**ZNF614 – Zinc finger protein 614, Homo sapiens**

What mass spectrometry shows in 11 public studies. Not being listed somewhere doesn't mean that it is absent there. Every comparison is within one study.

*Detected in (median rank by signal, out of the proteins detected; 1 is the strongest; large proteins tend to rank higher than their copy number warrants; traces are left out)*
MRC-5 cells (Homo sapiens with Simian adenovirus Y25 with Severe acute respiratory syndrome coronavirus 2) | no. 3000 of 5900 (1 study)
MRC-5 cells | no. 3200 of 5900 (1 study)
VCaP cells | no. 3800 of 7100 (1 study)
HT-1080 cells | no. 4300 of 8900 (1 study)
A549 cells (Homo sapiens with Simian adenovirus Y25 with Severe acute respiratory syndrome coronavirus 2) | no. 4200 of 6400 (1 study)
THP-1 cells | no. 4600 of 7100 (1 study)
HEK293 Flp-In cells | no. 5900 of 8400 (1 study)

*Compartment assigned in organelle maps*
nucleus | NCI-H1975 cells

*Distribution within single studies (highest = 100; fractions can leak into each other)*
CAL-51 cells 100, HCC1143 cells 70, T47D cells 63, BT-20 cells 60, down to SUM149PT cells 31
HCC1937 cells 100, SUM185PE cells 53, MDA-MB-468 cells 47, BT-549 cells 45, down to HCC1599 cells 36

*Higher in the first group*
day 7 of differentiation vs day 0 iPSCs — human Ff-I01 iPSCs differentiated into hepatocyte-like cells in 2D culture — 2.5-fold (n=3)
day 9 of differentiation vs day 0 iPSCs — human Ff-I01 iPSCs differentiated into hepatocyte-like cells in 2D culture — 3.1-fold (n=3)
day 11 of differentiation vs day 0 iPSCs — human Ff-I01 iPSCs differentiated into hepatocyte-like cells in 2D culture — 3-fold (n=3)
day 13 of differentiation vs day 0 iPSCs — human Ff-I01 iPSCs differentiated into hepatocyte-like cells in 2D culture — 2.6-fold (n=3)
day 17 of differentiation vs day 0 iPSCs — human Ff-I01 iPSCs differentiated into hepatocyte-like cells in 2D culture — 3.2-fold (n=2)

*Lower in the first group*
induced hepatocytes vs iPSCs, both control — induced hepatocytes differentiated from human iPSCs in culture vs human induced pluripotent stem cells — 3-fold (n=5)

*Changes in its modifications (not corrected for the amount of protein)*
S92 phosphorylation (Q8N883): cisplatin for 24 h vs untreated, V5-CT45 cells — human OVCAR5 ovarian cancer cells — 1.8-fold lower (n=4)